# Hypoxia (1% oxygen) versus normoxia in human MDA-MB-231 breast cancer cells

MDA-MB-231 triple-negative breast cancer cells were grown at 1% or about 20% oxygen and mock-treated with PBS for 24 h before whole-cell protein analysis. Low oxygen stabilises hypoxia-inducible factor 1 (HIF-1), a transcription factor that switches on genes for glycolysis, angiogenesis, matrix remodelling and survival.

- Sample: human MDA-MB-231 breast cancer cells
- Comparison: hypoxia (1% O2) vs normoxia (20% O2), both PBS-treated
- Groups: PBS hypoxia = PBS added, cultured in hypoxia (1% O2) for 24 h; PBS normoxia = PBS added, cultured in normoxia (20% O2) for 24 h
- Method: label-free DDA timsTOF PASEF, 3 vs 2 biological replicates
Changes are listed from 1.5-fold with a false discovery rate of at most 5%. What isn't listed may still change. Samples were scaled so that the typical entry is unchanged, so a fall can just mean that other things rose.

Of 1776 proteins compared, 1 was higher and none lower in “PBS hypoxia” than in “PBS normoxia”.

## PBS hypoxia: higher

| symbol | protein | factor | same direction in |
| --- | --- | --- | --- |
| P4HA1 | Prolyl 4-hydroxylase subunit alpha-1 | 12x | 3/3 |

One protein passed the test: P4HA1, a subunit of the collagen prolyl 4-hydroxylase, rose strongly at low oxygen. P4HA1 is a well-established HIF-1 target gene, and its induction matches the expected hypoxic response. Cells treated with hypoxic vesicles and kept at 1% oxygen showed the same increase.